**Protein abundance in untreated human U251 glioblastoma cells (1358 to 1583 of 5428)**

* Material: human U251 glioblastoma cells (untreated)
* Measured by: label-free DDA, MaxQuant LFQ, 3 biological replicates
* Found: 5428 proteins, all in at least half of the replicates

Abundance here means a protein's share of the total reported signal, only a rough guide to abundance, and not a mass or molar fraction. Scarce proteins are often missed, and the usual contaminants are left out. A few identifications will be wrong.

RPA2 (Replication protein A 32 kDa subunit) [P15927]: 110 ppm; ZMPSTE24 (CAAX prenyl protease 1 homolog) [O75844]: 110 ppm; NLE1 (Notchless protein homolog 1) [Q9NVX2]: 110 ppm; DNAJC13 (DnaJ homolog subfamily C member 13) [O75165]: 110 ppm; FAH (Fumarylacetoacetase) [P16930]: 110 ppm; GNAI3 (Guanine nucleotide-binding protein G(i) subunit alpha-3) [P08754]: 110 ppm; SMU1 (WD40 repeat-containing protein SMU1) [Q2TAY7]: 110 ppm; SSR1 (Translocon-associated protein subunit alpha) [P43307]: 110 ppm; SLC1A5 (Neutral amino acid transporter B(0)) [Q15758]: 110 ppm; PLCG1 (1-phosphatidylinositol 4,5-bisphosphate phosphodiesterase gamma-1) [P19174]: 110 ppm; CIAPIN1 (Anamorsin) [Q6FI81]: 110 ppm; CTSL (Procathepsin L) [P07711]: 110 ppm; MTCL1 (Microtubule cross-linking factor 1) [Q9Y4B5]: 110 ppm; CD9 (CD9 antigen) [P21926]: 110 ppm; VPS11 (Vacuolar protein sorting-associated protein 11 homolog) [Q9H270]: 110 ppm; SEC63 (Translocation protein SEC63 homolog) [Q9UGP8]: 110 ppm; TTLL12 (Tubulin--tyrosine ligase-like protein 12) [Q14166]: 110 ppm; MSI2 (RNA-binding protein Musashi homolog 2) [Q96DH6]: 110 ppm; TMEM14C (Transmembrane protein 14C) [Q9P0S9]: 110 ppm; KPNA1 (Importin subunit alpha-5) [P52294]: 110 ppm; ARL3 (ADP-ribosylation factor-like protein 3) [P36405]: 110 ppm; SAMHD1 (Deoxynucleoside triphosphate triphosphohydrolase SAMHD1) [Q9Y3Z3]: 110 ppm; HBS1L (HBS1-like protein) [Q9Y450]: 110 ppm; ASNS (Asparagine synthetase [glutamine-hydrolyzing]) [P08243]: 110 ppm.
CLPTM1 (Putative lipid scramblase CLPTM1) [O96005]: 110 ppm; DDX42 (ATP-dependent RNA helicase DDX42) [Q86XP3]: 110 ppm; PDS5A (Sister chromatid cohesion protein PDS5 homolog A) [Q29RF7]: 110 ppm; MTOR (Serine/threonine-protein kinase mTOR) [P42345]: 110 ppm; MCTS1/MCTS2 (Malignant T-cell-amplified sequence 1) [Q9ULC4]: 110 ppm; NUDCD1 (NudC domain-containing protein 1) [Q96RS6]: 110 ppm; MMUT (Methylmalonyl-CoA mutase, mitochondrial) [P22033]: 110 ppm; PLXNB2 (Plexin-B2) [O15031]: 110 ppm; RPS6KA3 (Ribosomal protein S6 kinase alpha-3) [P51812]: 110 ppm; BOLA2 (BolA-like protein 2) [Q9H3K6]: 110 ppm; GSTM2 (Glutathione S-transferase Mu 2) [P28161]: 110 ppm; TWF1 (Twinfilin-1) [Q12792]: 110 ppm; NUP133 (Nuclear pore complex protein Nup133) [Q8WUM0]: 110 ppm; PRPSAP2 (Phosphoribosyl pyrophosphate synthase-associated protein 2) [O60256]: 110 ppm; USP10 (Ubiquitin carboxyl-terminal hydrolase 10) [Q14694]: 110 ppm; DDX39A (ATP-dependent RNA helicase DDX39A) [O00148]: 110 ppm; MGST3 (Glutathione S-transferase 3, mitochondrial) [O14880]: 110 ppm; POLR2H (DNA-directed RNA polymerases I, II, and III subunit RPABC3) [P52434]: 110 ppm; ATXN2L (Ataxin-2-like protein) [Q8WWM7]: 110 ppm; BAG6 (Large proline-rich protein BAG6) [P46379]: 110 ppm; RBM4 (RNA-binding protein 4) [Q9BWF3]: 110 ppm; AHCYL2 (Adenosylhomocysteinase 3) [Q96HN2]: 110 ppm; CUTA (Protein CutA) [O60888]: 110 ppm; P3H1 (Prolyl 3-hydroxylase 1) [Q32P28]: 110 ppm.
SORD (Sorbitol dehydrogenase) [Q00796]: 110 ppm; ZFR (Zinc finger RNA-binding protein) [Q96KR1]: 110 ppm; FRYL (Protein furry homolog-like) [O94915]: 110 ppm; LSS (Lanosterol synthase) [P48449]: 110 ppm; AXL (Tyrosine-protein kinase receptor UFO) [P30530]: 110 ppm; NUDT4B/NUDT4 (Diphosphoinositol polyphosphate phosphohydrolase NUDT4B) [A0A024RBG1]: 110 ppm; HERC4 (Probable E3 ubiquitin-protein ligase HERC4) [Q5GLZ8]: 110 ppm; NUP160 (Nuclear pore complex protein Nup160) [Q12769]: 110 ppm; GALNT2 (Polypeptide N-acetylgalactosaminyltransferase 2) [Q10471]: 110 ppm; PTK7 (Inactive tyrosine-protein kinase 7) [Q13308]: 110 ppm; CBL (E3 ubiquitin-protein ligase CBL) [P22681]: 110 ppm; PPP1R7 (Protein phosphatase 1 regulatory subunit 7) [Q15435]: 110 ppm; KHDRBS3 (KH domain-containing, RNA-binding, signal transduction-associated protein 3) [O75525]: 100 ppm; KIFBP (KIF-binding protein) [Q96EK5]: 100 ppm; SHTN1 (Shootin-1) [A0MZ66]: 100 ppm; PPP2R2A (Serine/threonine-protein phosphatase 2A 55 kDa regulatory subunit B alpha isoform) [P63151]: 100 ppm; CNPY2 (Protein canopy homolog 2) [Q9Y2B0]: 100 ppm; MAGED2 (Melanoma-associated antigen D2) [Q9UNF1]: 100 ppm; MT1X/MT1G/MT2A/… (Metallothionein-1X) [P80297]: 100 ppm; TPM2 (Tropomyosin beta chain) [P07951]: 100 ppm; HECTD1 (E3 ubiquitin-protein ligase HECTD1) [Q9ULT8]: 100 ppm; UBE2Z (Ubiquitin-conjugating enzyme E2 Z) [Q9H832]: 100 ppm; EML4 (Echinoderm microtubule-associated protein-like 4) [Q9HC35]: 100 ppm; CNBP (CCHC-type zinc finger nucleic acid binding protein) [P62633]: 100 ppm.
NF2 (Merlin) [P35240]: 100 ppm; PMPCB (Mitochondrial-processing peptidase subunit beta) [O75439]: 100 ppm; AIMP2 (Aminoacyl tRNA synthase complex-interacting multifunctional protein 2) [Q13155]: 100 ppm; CFL2 (Cofilin-2) [Q9Y281]: 100 ppm; ACAA1 (3-ketoacyl-CoA thiolase, peroxisomal) [P09110]: 100 ppm; SLC4A2 (Anion exchange protein 2) [P04920]: 100 ppm; ABHD11 (sn-1-specific diacylglycerol lipase ABHD11) [Q8NFV4]: 100 ppm; NUP98 (Nuclear pore complex protein Nup98-Nup96) [P52948]: 100 ppm; SKIC2 (Superkiller complex protein 2) [Q15477]: 100 ppm; ZPR1 (Zinc finger protein ZPR1) [O75312]: 100 ppm; GIPC1 (PDZ domain-containing protein GIPC1) [O14908]: 100 ppm; TRAP1 (Heat shock protein 75 kDa, mitochondrial) [Q12931]: 100 ppm; UACA (Uveal autoantigen with coiled-coil domains and ankyrin repeats) [Q9BZF9]: 100 ppm; CLTB (Clathrin light chain B) [P09497]: 100 ppm; MCFD2 (Multiple coagulation factor deficiency protein 2) [Q8NI22]: 100 ppm; RAP1GDS1 (Rap1 GTPase-GDP dissociation stimulator 1) [P52306]: 100 ppm; TIMM44 (Mitochondrial import inner membrane translocase subunit TIM44) [O43615]: 100 ppm; NUP54 (Nucleoporin p54) [Q7Z3B4]: 100 ppm; MTA2 (Metastasis-associated protein MTA2) [O94776]: 100 ppm; ANXA3 (Annexin A3) [P12429]: 100 ppm; VPS4A (Vacuolar protein sorting-associated protein 4A) [Q9UN37]: 100 ppm; SUN2 (SUN domain-containing protein 2) [Q9UH99]: 100 ppm; MRE11 (Double-strand break repair protein MRE11) [P49959]: 100 ppm; DLST (Dihydrolipoyllysine-residue succinyltransferase component of 2-oxoglutarate dehydrogenase complex, mitochondrial) [P36957]: 100 ppm.
MESD (LRP chaperone MESD) [Q14696]: 100 ppm; MTHFD1L (Monofunctional C1-tetrahydrofolate synthase, mitochondrial) [Q6UB35]: 100 ppm; NCLN (BOS complex subunit NCLN) [Q969V3]: 100 ppm; PML (Protein PML) [P29590]: 100 ppm; DHFR (Dihydrofolate reductase) [P00374]: 100 ppm; ABR (Active breakpoint cluster region-related protein) [Q12979]: 100 ppm; DIDO1 (Death-inducer obliterator 1) [Q9BTC0]: 100 ppm; RBM12 (RNA-binding protein 12) [Q9NTZ6]: 100 ppm; NENF (Neudesin) [Q9UMX5]: 100 ppm; PPFIBP1 (Liprin-beta-1) [Q86W92]: 100 ppm; CARHSP1 (Calcium-regulated heat-stable protein 1) [Q9Y2V2]: 100 ppm; ATP6V1H (V-type proton ATPase subunit H) [Q9UI12]: 100 ppm; METAP1 (Methionine aminopeptidase 1) [P53582]: 100 ppm; UBE2D2 (Ubiquitin-conjugating enzyme E2 D2) [P62837]: 100 ppm; OSBP (Oxysterol-binding protein 1) [P22059]: 100 ppm; PFDN1 (Prefoldin subunit 1) [O60925]: 100 ppm; ADPGK (ADP-dependent glucokinase) [Q9BRR6]: 99 ppm; SLC4A7 (Sodium bicarbonate cotransporter 3) [Q9Y6M7]: 99 ppm; PSPC1 (Paraspeckle component 1) [Q8WXF1]: 99 ppm; PNN (Pinin) [Q9H307]: 99 ppm; NRCAM (Neuronal cell adhesion molecule) [Q92823]: 99 ppm; SUMO1 (Small ubiquitin-related modifier 1) [P63165]: 99 ppm; REEP5 (Receptor expression-enhancing protein 5) [Q00765]: 98 ppm; ABCD3 (ATP-binding cassette sub-family D member 3) [P28288]: 98 ppm.
MAGOHB (Protein mago nashi homolog 2) [Q96A72]: 98 ppm; ACBD3 (Golgi resident protein GCP60) [Q9H3P7]: 98 ppm; GOLGA2 (Golgin subfamily A member 2) [Q08379]: 98 ppm; UBTF (Nucleolar transcription factor 1) [P17480]: 98 ppm; AIF1L (Allograft inflammatory factor 1-like) [Q9BQI0]: 98 ppm; LAMB1 (Laminin subunit beta-1) [P07942]: 98 ppm; ATP5F1D (ATP synthase F(1) complex subunit delta, mitochondrial) [P30049]: 98 ppm; ABCF3 (ATP-binding cassette sub-family F member 3) [Q9NUQ8]: 98 ppm; EDF1 (Endothelial differentiation-related factor 1) [O60869]: 98 ppm; GSDMD (Gasdermin-D) [P57764]: 98 ppm; CPOX (Oxygen-dependent coproporphyrinogen-III oxidase, mitochondrial) [P36551]: 98 ppm; ASCC3 (Activating signal cointegrator 1 complex subunit 3) [Q8N3C0]: 98 ppm; BRIX1 (Ribosome biogenesis protein BRX1 homolog) [Q8TDN6]: 98 ppm; TRIP13 (Pachytene checkpoint protein 2 homolog) [Q15645]: 98 ppm; EXOC7 (Exocyst complex component 7) [Q9UPT5]: 98 ppm; PDCD10 (Programmed cell death protein 10) [Q9BUL8]: 97 ppm; COPS5 (COP9 signalosome complex subunit 5) [Q92905]: 97 ppm; NPTN (Neuroplastin) [Q9Y639]: 97 ppm; NAA10 (N-alpha-acetyltransferase 10) [P41227]: 97 ppm; STOM (Stomatin) [P27105]: 97 ppm; EEF1A2 (Elongation factor 1-alpha 2) [Q05639]: 97 ppm; STAM (Signal transducing adapter molecule 1) [Q92783]: 97 ppm; CDH13 (Cadherin-13) [P55290]: 97 ppm; TM9SF3 (Transmembrane 9 superfamily member 3) [Q9HD45]: 97 ppm.
SHCBP1 (SHC SH2 domain-binding protein 1) [Q8NEM2]: 97 ppm; PDLIM7 (PDZ and LIM domain protein 7) [Q9NR12]: 96 ppm; NT5E (5'-nucleotidase) [P21589]: 96 ppm; EXOC1 (Exocyst complex component 1) [Q9NV70]: 96 ppm; NUP153 (Nuclear pore complex protein Nup153) [P49790]: 96 ppm; ALDH16A1 (Aldehyde dehydrogenase family 16 member A1) [Q8IZ83]: 96 ppm; DCBLD2 (Discoidin, CUB and LCCL domain-containing protein 2) [Q96PD2]: 96 ppm; USP39 (Ubiquitin carboxyl-terminal hydrolase 39) [Q53GS9]: 96 ppm; NUCB1 (Nucleobindin-1) [Q02818]: 96 ppm; RFC4 (Replication factor C subunit 4) [P35249]: 96 ppm; CLPX (ATP-dependent clpX-like chaperone, mitochondrial) [O76031]: 95 ppm; PIGS (GPI-anchor transamidase component PIGS) [Q96S52]: 95 ppm; MRPL13 (Large ribosomal subunit protein uL13m) [Q9BYD1]: 95 ppm; RASA1 (Ras GTPase-activating protein 1) [P20936]: 95 ppm; SYPL1 (Synaptophysin-like protein 1) [Q16563]: 94 ppm; DUSP3 (Dual specificity protein phosphatase 3) [P51452]: 94 ppm; CCN1 (CCN family member 1) [O00622]: 94 ppm; PLRG1 (Pleiotropic regulator 1) [O43660]: 94 ppm; FUS (RNA-binding protein FUS) [P35637]: 94 ppm; TP53BP1 (TP53-binding protein 1) [Q12888]: 94 ppm; ARHGAP18 (Rho GTPase-activating protein 18) [Q8N392]: 94 ppm; TBL2 (Transducin beta-like protein 2) [Q9Y4P3]: 94 ppm; U2SURP (U2 snRNP-associated SURP motif-containing protein) [O15042]: 94 ppm; RSU1 (Ras suppressor protein 1) [Q15404]: 94 ppm.
OGT (UDP-N-acetylglucosamine--peptide N-acetylglucosaminyltransferase 110 kDa subunit) [O15294]: 94 ppm; STK26 (Serine/threonine-protein kinase 26) [Q9P289]: 94 ppm; TOR1AIP1 (Torsin-1A-interacting protein 1) [Q5JTV8]: 94 ppm; SERPINE1 (Plasminogen activator inhibitor 1) [P05121]: 93 ppm; PELP1 (Proline-, glutamic acid- and leucine-rich protein 1) [Q8IZL8]: 93 ppm; CIRBP (Cold-inducible RNA-binding protein) [Q14011]: 93 ppm; KLC1 (Kinesin light chain 1) [Q07866]: 93 ppm; TCAF1 (TRPM8 channel-associated factor 1) [Q9Y4C2]: 93 ppm; PPP2R5D (Serine/threonine-protein phosphatase 2A 56 kDa regulatory subunit delta isoform) [Q14738]: 93 ppm; MYO1E (Unconventional myosin-Ie) [Q12965]: 93 ppm; SEPTIN8 (Septin-8) [Q92599]: 93 ppm; SQOR (Sulfide:quinone oxidoreductase, mitochondrial) [Q9Y6N5]: 93 ppm; ERLIN2 (Erlin-2) [O94905]: 93 ppm; ERLIN1 (Erlin-1) [O75477]: 93 ppm; APP (Amyloid-beta precursor protein) [P05067]: 93 ppm; GAPVD1 (GTPase-activating protein and VPS9 domain-containing protein 1) [Q14C86]: 93 ppm; NDUFB10 (NADH dehydrogenase [ubiquinone] 1 beta subcomplex subunit 10) [O96000]: 93 ppm; HSDL2 (Hydroxysteroid dehydrogenase-like protein 2) [Q6YN16]: 93 ppm; PPP4R1 (Serine/threonine-protein phosphatase 4 regulatory subunit 1) [Q8TF05]: 92 ppm; COPS8 (COP9 signalosome complex subunit 8) [Q99627]: 92 ppm; UQCRB (Cytochrome b-c1 complex subunit 7) [P14927]: 92 ppm; AP2A2 (AP-2 complex subunit alpha-2) [O94973]: 92 ppm; KPNA3 (Importin subunit alpha-4) [O00505]: 92 ppm; IRGQ (Immunity-related GTPase family Q protein) [Q8WZA9]: 92 ppm.
RRM1 (Ribonucleoside-diphosphate reductase large subunit) [P23921]: 92 ppm; BCAM (Basal cell adhesion molecule) [P50895]: 92 ppm; EXOSC10 (Exosome complex component 10) [Q01780]: 92 ppm; DPYSL4 (Dihydropyrimidinase-related protein 4) [O14531]: 92 ppm; EFL1 (Elongation factor-like GTPase 1) [Q7Z2Z2]: 92 ppm; TRMT112 (Multifunctional methyltransferase subunit TRM112-like protein) [Q9UI30]: 92 ppm; ERBIN (Erbin) [Q96RT1]: 92 ppm; NCBP1 (Nuclear cap-binding protein subunit 1) [Q09161]: 91 ppm; TTF2 (Transcription termination factor 2) [Q9UNY4]: 91 ppm; IMPA1 (Inositol monophosphatase 1) [P29218]: 91 ppm; RUFY1 (RUN and FYVE domain-containing protein 1) [Q96T51]: 91 ppm; NUP85 (Nuclear pore complex protein Nup85) [Q9BW27]: 91 ppm; AGL (Glycogen debranching enzyme) [P35573]: 91 ppm; ENOPH1 (Enolase-phosphatase E1) [Q9UHY7]: 91 ppm; SDF4 (45 kDa calcium-binding protein) [Q9BRK5]: 91 ppm; CLIP2 (CAP-Gly domain-containing linker protein 2) [Q9UDT6]: 91 ppm; SPATS2L (SPATS2-like protein) [Q9NUQ6]: 91 ppm; CD81 (CD81 antigen) [P60033]: 91 ppm; PAIP1 (Polyadenylate-binding protein-interacting protein 1) [Q9H074]: 91 ppm; NT5C2 (Cytosolic purine 5'-nucleotidase) [P49902]: 91 ppm; FAM162A (Protein FAM162A) [Q96A26]: 91 ppm; PRNP (Major prion protein) [P04156]: 91 ppm; GRWD1 (Glutamate-rich WD repeat-containing protein 1) [Q9BQ67]: 91 ppm; PRRC2A (Protein PRRC2A) [P48634]: 90 ppm.
NDUFS3 (NADH dehydrogenase [ubiquinone] iron-sulfur protein 3, mitochondrial) [O75489]: 90 ppm; LYPLA1 (Acyl-protein thioesterase 1) [O75608]: 90 ppm; SRPRB (Signal recognition particle receptor subunit beta) [Q9Y5M8]: 90 ppm; MLEC (Malectin) [Q14165]: 90 ppm; TMX3 (Protein disulfide-isomerase TMX3) [Q96JJ7]: 90 ppm; MYO6 (Unconventional myosin-VI) [Q9UM54]: 90 ppm; ADGRE5 (Adhesion G protein-coupled receptor E5) [P48960]: 90 ppm; CEMIP2 (Cell surface hyaluronidase CEMIP2) [Q9UHN6]: 90 ppm; SAMM50 (Sorting and assembly machinery component 50 homolog) [Q9Y512]: 90 ppm; PC (Pyruvate carboxylase, mitochondrial) [P11498]: 90 ppm.